## NOV (Uncharacterized protein), Gallus gallus

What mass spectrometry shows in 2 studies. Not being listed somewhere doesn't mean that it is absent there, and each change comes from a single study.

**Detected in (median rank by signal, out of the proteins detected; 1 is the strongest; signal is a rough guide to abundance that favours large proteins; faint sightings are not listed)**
chondrogenic micromass culture	rank 2600 of 5900 (1 study)

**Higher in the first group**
chondrogenic micromass cultures from chicken embryonic limb bud chondroprogenitor cells | day 15 vs day 1 of chondrogenic culture | 7.5-fold (n=3)
chondrogenic micromass cultures from chicken embryonic limb bud chondroprogenitor cells | day 6 vs day 1 of chondrogenic culture | 4.2-fold (n=3)

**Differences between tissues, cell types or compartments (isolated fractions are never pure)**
Gallus gallus embryo cells | migrasomes (collagen) vs cell body | 1.5-fold lower (n=3)
Gallus gallus embryo cells | migrasomes (trypsin) vs cell body | 1.9-fold lower (n=2)